**CAPNS1 – Uncharacterized protein, Cavia porcellus**

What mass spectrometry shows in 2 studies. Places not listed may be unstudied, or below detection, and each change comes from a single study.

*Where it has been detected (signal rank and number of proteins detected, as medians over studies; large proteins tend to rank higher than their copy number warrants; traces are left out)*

  cochlea: no. 350 of 1300 (1 study)
  sclera: no. 1000 of 6100 (1 study)
  choroid: no. 1200 of 6700 (1 study)
  retina: no. 2400 of 6600 (1 study)